== CELE_Y95D11A.1 (Large ribosomal subunit protein mL52), Caenorhabditis elegans [Q9U1P7] ==

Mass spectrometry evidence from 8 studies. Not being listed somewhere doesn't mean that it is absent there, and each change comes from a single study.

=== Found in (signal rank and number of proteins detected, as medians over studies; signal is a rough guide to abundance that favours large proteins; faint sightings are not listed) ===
- gonad — #1600 of 2500 (1 study)
- whole organism — #2500 of 4500 (3 studies, 2200 to 3000)
- whole body — #2800 of 5200 (2 studies, 2300 to 3300)
- young adult — #2800 of 4900 (1 study)
- whole animal — #4100 of 6000 (1 study)